Kinesin family member 13B (KIF13B), Equus caballus [A0A3Q2ICN9]

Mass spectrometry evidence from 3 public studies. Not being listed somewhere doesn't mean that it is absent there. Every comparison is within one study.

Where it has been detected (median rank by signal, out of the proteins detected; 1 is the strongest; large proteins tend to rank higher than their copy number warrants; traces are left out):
• left atrium [no. 2000 of 4500 (1 study)]
• articular cartilage [no. 1600 of 3000 (1 study)]
• right atrium [no. 2100 of 4800 (1 study)]
• right ventricle [no. 2200 of 4600 (1 study)]
• left ventricle [no. 2200 of 4500 (1 study)]
• deep digital flexor tendon [no. 2500 of 3900 (1 study)]
• common digital extensor tendon [no. 2500 of 3800 (1 study)]
• superficial digital flexor tendon [no. 2800 of 4600 (1 study)]